PE 46:10

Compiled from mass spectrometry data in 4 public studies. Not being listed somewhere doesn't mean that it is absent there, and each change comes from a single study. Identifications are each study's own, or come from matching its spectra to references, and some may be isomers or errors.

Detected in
basal ganglia (Mus musculus)  2 studies
cerebellum (Mus musculus)  2 studies
cerebral cortex (Mus musculus)  2 studies
hippocampus (Mus musculus)  2 studies
hypothalamus (Mus musculus)  2 studies
medulla (Mus musculus)  2 studies
midbrain (Mus musculus)  2 studies
olfactory bulb (Mus musculus)  2 studies
pons (Mus musculus)  2 studies
thalamus (Mus musculus)  2 studies
retina (Mus musculus)  1 study
kidney (Mus musculus)  1 study

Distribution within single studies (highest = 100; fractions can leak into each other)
Mus musculus: olfactory bulb 100, medulla 97, pons 89, midbrain 86, down to basal ganglia 47

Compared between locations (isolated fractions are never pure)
olfactory bulb vs cerebral cortex, in brain regions of 92-week-old wild-type C57BL/6N mice: 1.7-fold higher (n=15)